ROR2 (Receptor tyrosine kinase-like orphan receptor 2) in Gallus gallus

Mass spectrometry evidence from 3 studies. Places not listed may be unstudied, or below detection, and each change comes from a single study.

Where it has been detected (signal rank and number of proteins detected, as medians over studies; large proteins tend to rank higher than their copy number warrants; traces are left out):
midbrain [#1700 of 5800 (1 study)]
chondrogenic micromass culture [#2500 of 5900 (1 study)]

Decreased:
day 15 vs day 1 of chondrogenic culture [chondrogenic micromass cultures from chicken embryonic limb bud chondroprogenitor cells]: 2.5-fold (n=3)

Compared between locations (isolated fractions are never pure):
migrasomes (collagen) vs cell body [Gallus gallus embryo cells]: 3.5-fold higher (n=3)
migrasomes (trypsin) vs cell body [Gallus gallus embryo cells]: 2.5-fold higher (n=2)